Title: Macaca fascicularis SLC25A5 (ADP/ATP translocase)

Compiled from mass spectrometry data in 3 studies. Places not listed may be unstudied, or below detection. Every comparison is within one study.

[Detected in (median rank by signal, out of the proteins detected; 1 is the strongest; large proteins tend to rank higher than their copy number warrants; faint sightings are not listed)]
• spinal cord | rank 490 of 5200 (1 study)
• cerebral cortex | rank 680 of 5300 (1 study)
• sperm | rank 510 of 1500 (1 study)

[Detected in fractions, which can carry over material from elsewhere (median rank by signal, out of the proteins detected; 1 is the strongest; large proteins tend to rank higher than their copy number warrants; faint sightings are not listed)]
• cerebral cortex, synaptosomes | rank 550 of 7900 (1 study)